## At1g78070, Transducin/WD40 repeat-like superfamily protein in Arabidopsis thaliana

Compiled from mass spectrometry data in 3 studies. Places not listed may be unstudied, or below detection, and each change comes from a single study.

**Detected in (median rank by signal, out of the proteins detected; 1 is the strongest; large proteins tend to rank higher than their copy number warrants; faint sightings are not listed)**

* whole plant: rank 6500 of 10000 (1 study)

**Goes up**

* snap33-1 mutant vs wild type [12-day-old Arabidopsis thaliana seedlings]: 4.8× (n=3)
* nitrogen starvation vs control with nitrogen, in atg5 knockout [Arabidopsis thaliana plants]: 1.9× (n=4)
* nitrogen starvation vs control with nitrogen, in atg7 knockout [Arabidopsis thaliana plants]: 1.8× (n=4)